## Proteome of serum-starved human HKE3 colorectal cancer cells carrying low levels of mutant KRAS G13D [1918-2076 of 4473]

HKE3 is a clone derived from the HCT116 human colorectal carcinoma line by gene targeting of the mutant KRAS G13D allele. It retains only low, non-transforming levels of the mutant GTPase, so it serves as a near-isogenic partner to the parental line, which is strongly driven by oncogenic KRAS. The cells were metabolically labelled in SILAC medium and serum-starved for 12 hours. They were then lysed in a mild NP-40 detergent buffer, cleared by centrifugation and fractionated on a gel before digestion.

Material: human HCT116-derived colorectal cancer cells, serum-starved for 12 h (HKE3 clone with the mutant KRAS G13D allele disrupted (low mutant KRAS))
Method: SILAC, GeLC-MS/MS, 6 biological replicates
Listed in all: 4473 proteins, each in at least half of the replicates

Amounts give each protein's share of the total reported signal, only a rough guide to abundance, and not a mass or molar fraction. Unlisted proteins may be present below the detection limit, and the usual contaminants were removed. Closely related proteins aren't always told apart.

| rank | gene | accession | description | abundance (ppm) | found in |
| --- | --- | --- | --- | --- | --- |
| 1918 | NUDT1 | P36639 | Oxidized purine nucleoside triphosphate hydrolase | 31 | 6/6 |
| 1919 | TOGARAM2 | Q6ZUX3 | TOG array regulator of axonemal microtubules protein 2 | 31 | 6/6 |
| 1920 | STAG2 | Q8N3U4 | Cohesin subunit SA-2 | 31 | 6/6 |
| 1921 | SPTBN2 | O15020 | Spectrin beta chain, non-erythrocytic 2 | 31 | 6/6 |
| 1922 | DCTD | P32321 | Deoxycytidylate deaminase | 31 | 6/6 |
| 1923 | SNRPC | P09234 | U1 small nuclear ribonucleoprotein C | 31 | 6/6 |
| 1924 | SNAPIN | O95295 | SNARE-associated protein Snapin | 31 | 6/6 |
| 1925 | ACAA1 | P09110 | 3-ketoacyl-CoA thiolase, peroxisomal | 31 | 6/6 |
| 1926 | BIRC6 | Q9NR09 | Dual E2 ubiquitin-conjugating enzyme/E3 ubiquitin-protein ligase BIRC6 | 31 | 6/6 |
| 1927 | NDUFB3 | O43676 | NADH dehydrogenase [ubiquinone] 1 beta subcomplex subunit 3 | 31 | 6/6 |
| 1928 | CRLF3 | Q8IUI8 | Cytokine receptor-like factor 3 | 31 | 6/6 |
| 1929 | OSTF1 | Q92882 | Osteoclast-stimulating factor 1 | 31 | 6/6 |
| 1930 | SRSF6 | Q13247 | Serine/arginine-rich splicing factor 6 | 31 | 6/6 |
| 1931 | RPL31 | P62899 | Large ribosomal subunit protein eL31 | 30 | 6/6 |
| 1932 | HMGN1 | P05114 | Non-histone chromosomal protein HMG-14 | 30 | 6/6 |
| 1933 | GPX1 | P07203 | Glutathione peroxidase 1 | 30 | 6/6 |
| 1934 | PITPNA | Q00169 | Phosphatidylinositol transfer protein alpha isoform | 30 | 6/6 |
| 1935 | ITGA5 | P08648 | Integrin alpha-5 | 30 | 6/6 |
| 1936 | TUBA4A | P68366 | Tubulin alpha-4A chain | 30 | 6/6 |
| 1937 | RAP2B | P61225 | Ras-related protein Rap-2b | 30 | 6/6 |
| 1938 | ARL8B | Q9NVJ2 | ADP-ribosylation factor-like protein 8B | 30 | 6/6 |
| 1939 | ATP6AP1 | Q15904 | V-type proton ATPase subunit S1 | 30 | 6/6 |
| 1940 | ABCF2 | Q9UG63 | ATP-binding cassette sub-family F member 2 | 30 | 6/6 |
| 1941 | GNAI1 | P63096 | Guanine nucleotide-binding protein G(i) subunit alpha-1 | 30 | 6/6 |
| 1942 | BET1L | Q9NYM9 | BET1-like protein | 30 | 6/6 |
| 1943 | LIMS1 | P48059 | LIM and senescent cell antigen-like-containing domain protein 1 | 30 | 6/6 |
| 1944 | CFAP20 | Q9Y6A4 | Cilia- and flagella-associated protein 20 | 30 | 6/6 |
| 1945 | DR1 | Q01658 | Protein Dr1 | 30 | 6/6 |
| 1946 | POLR1A | O95602 | DNA-directed RNA polymerase I subunit RPA1 | 30 | 6/6 |
| 1947 | ARHGEF18 | Q6ZSZ5 | Rho guanine nucleotide exchange factor 18 | 30 | 5/6 |
| 1948 | RNF213 | Q63HN8 | E3 ubiquitin-protein ligase RNF213 | 30 | 6/6 |
| 1949 | TP53BP1 | Q12888 | TP53-binding protein 1 | 30 | 6/6 |
| 1950 | PPIE | Q9UNP9 | Peptidyl-prolyl cis-trans isomerase E | 30 | 6/6 |
| 1951 | EXOSC6 | Q5RKV6 | Exosome complex component MTR3 | 30 | 6/6 |
| 1952 | HTATIP2 | Q9BUP3 | Protein HTATIP2 | 30 | 6/6 |
| 1953 | DOCK5 | Q9H7D0 | Dedicator of cytokinesis protein 5 | 30 | 6/6 |
| 1954 | NPC1 | O15118 | NPC intracellular cholesterol transporter 1 | 30 | 6/6 |
| 1955 | PTPA | Q15257 | Serine/threonine-protein phosphatase 2A activator | 30 | 6/6 |
| 1956 | PDXP | Q96GD0 | Chronophin | 30 | 6/6 |
| 1957 | AGFG1 | P52594 | Arf-GAP domain and FG repeat-containing protein 1 | 30 | 6/6 |
| 1958 | UBE2V2 | Q15819 | Ubiquitin-conjugating enzyme E2 variant 2 | 30 | 6/6 |
| 1959 | NIF3L1 | Q9GZT8 | NIF3-like protein 1 | 29 | 6/6 |
| 1960 | MGST3 | O14880 | Glutathione S-transferase 3, mitochondrial | 29 | 6/6 |
| 1961 | H2BC21/H2BC3/H2BC17/… | Q16778 | Histone H2B type 2-E | 29 | 6/6 |
| 1962 | ASMTL | O95671 | Probable bifunctional dTTP/UTP pyrophosphatase/methyltransferase protein | 29 | 6/6 |
| 1963 | PIP4K2A | P48426 | Phosphatidylinositol 5-phosphate 4-kinase type-2 alpha | 29 | 6/6 |
| 1964 | COPS8 | Q99627 | COP9 signalosome complex subunit 8 | 29 | 6/6 |
| 1965 | MAP1LC3B/MAP1LC3B2/MAP1LC3A | Q9GZQ8 | Microtubule-associated protein 1 light chain 3 beta | 29 | 6/6 |
| 1966 | PBK | Q96KB5 | Lymphokine-activated killer T-cell-originated protein kinase | 29 | 6/6 |
| 1967 | GPHN | Q9NQX3 | Gephyrin | 29 | 6/6 |
| 1968 | NDUFA11 | Q86Y39 | NADH dehydrogenase [ubiquinone] 1 alpha subcomplex subunit 11 | 29 | 6/6 |
| 1969 | CSK | P41240 | Tyrosine-protein kinase CSK | 29 | 6/6 |
| 1970 | DPP9 | Q86TI2 | Dipeptidyl peptidase 9 | 29 | 6/6 |
| 1971 | FANCD2 | Q9BXW9 | Fanconi anemia group D2 protein | 29 | 6/6 |
| 1972 | SUPT4H1 | P63272 | Transcription elongation factor SPT4 | 29 | 6/6 |
| 1973 | CERS2 | Q96G23 | Ceramide synthase 2 | 29 | 6/6 |
| 1974 | MRPL53 | Q96EL3 | Large ribosomal subunit protein mL53 | 29 | 6/6 |
| 1975 | CDK7 | P50613 | Cyclin-dependent kinase 7 | 29 | 6/6 |
| 1976 | UBE4A | Q14139 | Ubiquitin conjugation factor E4 A | 29 | 6/6 |
| 1977 | UBFD1 | O14562 | Ubiquitin domain-containing protein UBFD1 | 29 | 6/6 |
| 1978 | PIK3R4 | Q99570 | Phosphoinositide 3-kinase regulatory subunit 4 | 29 | 6/6 |
| 1979 | COA3 | Q9Y2R0 | Cytochrome c oxidase assembly factor 3 homolog, mitochondrial | 29 | 6/6 |
| 1980 | ANKHD1 | Q8IWZ3 | Ankyrin repeat and KH domain-containing protein 1 | 29 | 6/6 |
| 1981 | HNRNPH3 | P31942 | Heterogeneous nuclear ribonucleoprotein H3 | 29 | 6/6 |
| 1982 | ELP3 | Q9H9T3 | Elongator complex protein 3 | 29 | 6/6 |
| 1983 | GAK | O14976 | Cyclin-G-associated kinase | 29 | 6/6 |
| 1984 | TPP1 | O14773 | Tripeptidyl-peptidase 1 | 29 | 6/6 |
| 1985 | ARHGEF2 | Q92974 | Rho guanine nucleotide exchange factor 2 | 29 | 6/6 |
| 1986 | EHD2 | Q9NZN4 | EH domain-containing protein 2 | 29 | 6/6 |
| 1987 | DIP2B | Q9P265 | Disco-interacting protein 2 homolog B | 29 | 6/6 |
| 1988 | YRDC | Q86U90 | Threonylcarbamoyl-AMP synthase | 28 | 6/6 |
| 1989 | SH3GLB2 | Q9NR46 | Endophilin-B2 | 28 | 6/6 |
| 1990 | THOC2 | Q8NI27 | THO complex subunit 2 | 28 | 6/6 |
| 1991 | SRP19 | P09132 | Signal recognition particle 19 kDa protein | 28 | 6/6 |
| 1992 | NDUFAB1 | O14561 | Acyl carrier protein, mitochondrial | 28 | 6/6 |
| 1993 | PARVA | Q9NVD7 | Alpha-parvin | 28 | 6/6 |
| 1994 | PPIC | P45877 | Peptidyl-prolyl cis-trans isomerase C | 28 | 6/6 |
| 1995 | RETSAT | Q6NUM9 | All-trans-retinol 13,14-reductase | 28 | 6/6 |
| 1996 | HSD17B11 | Q8NBQ5 | Estradiol 17-beta-dehydrogenase 11 | 28 | 6/6 |
| 1997 | CISD1 | Q9NZ45 | CDGSH iron-sulfur domain-containing protein 1 | 28 | 6/6 |
| 1998 | PRPSAP2 | O60256 | Phosphoribosyl pyrophosphate synthase-associated protein 2 | 28 | 6/6 |
| 1999 | MTX1 | Q13505 | Metaxin-1 | 28 | 6/6 |
| 2000 | NIPSNAP2 | O75323 | Protein NipSnap homolog 2 | 28 | 6/6 |
| 2001 | CNOT9 | Q92600 | CCR4-NOT transcription complex subunit 9 | 28 | 6/6 |
| 2002 | NUCKS1 | Q9H1E3 | Nuclear ubiquitous casein and cyclin-dependent kinase substrate 1 | 28 | 6/6 |
| 2003 | RPS24 | P62847 | Small ribosomal subunit protein eS24 | 28 | 6/6 |
| 2004 | MALT1 | Q9UDY8 | Mucosa-associated lymphoid tissue lymphoma translocation protein 1 | 28 | 6/6 |
| 2005 | ERLIN1 | O75477 | Erlin-1 | 28 | 6/6 |
| 2006 | SEH1L | Q96EE3 | Nucleoporin SEH1 | 28 | 6/6 |
| 2007 | CTDP1 | Q9Y5B0 | RNA polymerase II subunit A C-terminal domain phosphatase | 28 | 6/6 |
| 2008 | IGBP1 | P78318 | Immunoglobulin-binding protein 1 | 28 | 6/6 |
| 2009 | FN3KRP | Q9HA64 | Ketosamine-3-kinase | 28 | 6/6 |
| 2010 | DUSP23 | Q9BVJ7 | Dual specificity protein phosphatase 23 | 28 | 6/6 |
| 2011 | LIG1 | P18858 | DNA ligase 1 | 28 | 6/6 |
| 2012 | HIGD1A | Q9Y241 | HIG1 domain family member 1A, mitochondrial | 28 | 6/6 |
| 2013 | TMA16 | Q96EY4 | Translation machinery-associated protein 16 | 28 | 6/6 |
| 2014 | MAVS | Q7Z434 | Mitochondrial antiviral-signaling protein | 28 | 6/6 |
| 2015 | UPF2 | Q9HAU5 | Regulator of nonsense transcripts 2 | 27 | 6/6 |
| 2016 | COL6A1 | P12109 | Collagen alpha-1(VI) chain | 27 | 6/6 |
| 2017 | G3BP2 | Q9UN86 | Ras GTPase-activating protein-binding protein 2 | 27 | 6/6 |
| 2018 | UTP20 | O75691 | Small subunit processome component 20 homolog | 27 | 6/6 |
| 2019 | SUMO1 | P63165 | Small ubiquitin-related modifier 1 | 27 | 6/6 |
| 2020 | COG1 | Q8WTW3 | Conserved oligomeric Golgi complex subunit 1 | 27 | 6/6 |
| 2021 | ARFIP2 | P53365 | Arfaptin-2 | 27 | 6/6 |
| 2022 | SFXN3 | Q9BWM7 | Sideroflexin-3 | 27 | 6/6 |
| 2023 | PRKAR2A | P13861 | cAMP-dependent protein kinase type II-alpha regulatory subunit | 27 | 6/6 |
| 2024 | ABI2 | Q9NYB9 | Abl interactor 2 | 27 | 6/6 |
| 2025 | NT5E | P21589 | 5'-nucleotidase | 27 | 6/6 |
| 2026 | NSUN2 | Q08J23 | RNA cytosine C(5)-methyltransferase NSUN2 | 27 | 6/6 |
| 2027 | THUMPD3 | Q9BV44 | tRNA (guanine(6)-N(2))-methyltransferase THUMP3 | 27 | 6/6 |
| 2028 | DDRGK1 | Q96HY6 | DDRGK domain-containing protein 1 | 27 | 6/6 |
| 2029 | MRPL43 | Q8N983 | Large ribosomal subunit protein mL43 | 27 | 6/6 |
| 2030 | PAXX | Q9BUH6 | Protein PAXX | 27 | 6/6 |
| 2031 | PLOD3 | O60568 | Multifunctional procollagen lysine hydroxylase and glycosyltransferase LH3 | 27 | 6/6 |
| 2032 | MED23 | Q9ULK4 | Mediator of RNA polymerase II transcription subunit 23 | 27 | 6/6 |
| 2033 | SNX27 | Q96L92 | Sorting nexin-27 | 27 | 6/6 |
| 2034 | PDCL3 | Q9H2J4 | Phosducin-like protein 3 | 27 | 6/6 |
| 2035 | PTRHD1 | Q6GMV3 | Putative peptidyl-tRNA hydrolase PTRHD1 | 27 | 6/6 |
| 2036 | NUP37 | Q8NFH4 | Nucleoporin Nup37 | 27 | 6/6 |
| 2037 | FKBP15 | Q5T1M5 | FK506-binding protein 15 | 27 | 6/6 |
| 2038 | POLE | Q07864 | DNA polymerase epsilon catalytic subunit A | 27 | 6/6 |
| 2039 | RRAGA/RRAGB | Q7L523 | Ras-related GTP-binding protein A | 27 | 6/6 |
| 2040 | SMG8 | Q8ND04 | Nonsense-mediated mRNA decay factor SMG8 | 27 | 6/6 |
| 2041 | DOCK6 | Q96HP0 | Dedicator of cytokinesis protein 6 | 26 | 6/6 |
| 2042 | CLTB | P09497 | Clathrin light chain B | 26 | 6/6 |
| 2043 | PLXNB2 | O15031 | Plexin-B2 | 26 | 6/6 |
| 2044 | LHPP | Q9H008 | Phospholysine phosphohistidine inorganic pyrophosphate phosphatase | 26 | 6/6 |
| 2045 | SNX12 | Q9UMY4 | Sorting nexin-12 | 26 | 6/6 |
| 2046 | POLR2L | P62875 | DNA-directed RNA polymerases I, II, and III subunit RPABC5 | 26 | 6/6 |
| 2047 | GEMIN4 | P57678 | Gem-associated protein 4 | 26 | 6/6 |
| 2048 | TUBGCP2 | Q9BSJ2 | Gamma-tubulin complex component 2 | 26 | 6/6 |
| 2049 | MCU | Q8NE86 | Calcium uniporter protein, mitochondrial | 26 | 6/6 |
| 2050 | CNP | P09543 | 2',3'-cyclic-nucleotide 3'-phosphodiesterase | 26 | 6/6 |
| 2051 | PPIL4 | Q8WUA2 | Peptidyl-prolyl cis-trans isomerase-like 4 | 26 | 6/6 |
| 2052 | GCSH | P23434 | Glycine cleavage system H protein, mitochondrial | 26 | 6/6 |
| 2053 | CNBP | P62633 | CCHC-type zinc finger nucleic acid binding protein | 26 | 6/6 |
| 2054 | DDAH1 | O94760 | N(G),N(G)-dimethylarginine dimethylaminohydrolase 1 | 26 | 6/6 |
| 2055 | ELP2 | Q6IA86 | Elongator complex protein 2 | 26 | 6/6 |
| 2056 | HSPA2 | P54652 | Heat shock-related 70 kDa protein 2 | 26 | 6/6 |
| 2057 | ARMC8 | Q8IUR7 | Armadillo repeat-containing protein 8 | 26 | 6/6 |
| 2058 | PCID2 | Q5JVF3 | PCI domain-containing protein 2 | 26 | 6/6 |
| 2059 | PLAA | Q9Y263 | Phospholipase A-2-activating protein | 26 | 6/6 |
| 2060 | EIF2B4 | Q9UI10 | Translation initiation factor eIF2B subunit delta | 26 | 6/6 |
| 2061 | USP48 | Q86UV5 | Ubiquitin carboxyl-terminal hydrolase 48 | 26 | 6/6 |
| 2062 | NUDT3 | O95989 | Diphosphoinositol polyphosphate phosphohydrolase 1 | 26 | 6/6 |
| 2063 | UBE3C | Q15386 | Ubiquitin-protein ligase E3C | 26 | 6/6 |
| 2064 | MAPK3 | P27361 | Mitogen-activated protein kinase 3 | 26 | 6/6 |
| 2065 | HEBP2 | Q9Y5Z4 | Heme-binding protein 2 | 26 | 6/6 |
| 2066 | ATP5F1EP2/ATP5F1E | Q5VTU8 | ATP synthase subunit epsilon-like protein, mitochondrial | 26 | 6/6 |
| 2067 | CTH | P32929 | Cystathionine gamma-lyase | 26 | 6/6 |
| 2068 | USP8 | P40818 | Ubiquitin carboxyl-terminal hydrolase 8 | 26 | 6/6 |
| 2069 | DDAH2 | O95865 | Putative hydrolase DDAH2 | 26 | 6/6 |
| 2070 | SHPK | Q9UHJ6 | Sedoheptulokinase | 26 | 6/6 |
| 2071 | TUBB4A | P04350 | Tubulin beta-4A chain | 26 | 6/6 |
| 2072 | DRAP1 | Q14919 | Dr1-associated corepressor | 26 | 6/6 |
| 2073 | NUP54 | Q7Z3B4 | Nucleoporin p54 | 25 | 6/6 |
| 2074 | GPD1L | Q8N335 | Glycerol-3-phosphate dehydrogenase 1-like protein | 25 | 6/6 |
| 2075 | SUN2 | Q9UH99 | SUN domain-containing protein 2 | 25 | 6/6 |
| 2076 | TIMM8B | Q9Y5J9 | Mitochondrial import inner membrane translocase subunit Tim8 B | 25 | 6/6 |